## TGGT1_247300, Uncharacterized protein, Toxoplasma gondii

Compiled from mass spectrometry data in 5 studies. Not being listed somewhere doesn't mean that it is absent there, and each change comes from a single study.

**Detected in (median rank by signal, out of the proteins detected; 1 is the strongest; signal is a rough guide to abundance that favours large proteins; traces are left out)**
• tachyzoites [#1300 of 4800 (2 studies, 890 to 1700)]
• cultured cells [#1300 of 2600 (1 study)]

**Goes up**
• 1% oxygen vs 21% oxygen, in parasites with RNA-binding-deficient TgPRO mutant [Toxoplasma gondii tachyzoites (RH dKU80 background) complemented with TgPRO, grown in human fibroblasts and isolated]: 1.3x (n=3)

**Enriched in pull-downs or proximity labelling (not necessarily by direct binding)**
• MyoL-Ty pull-down vs control pull-down [anti-Ty immunoprecipitations from soluble lysate of Toxoplasma gondii tachyzoites]: 2.7x (n=3)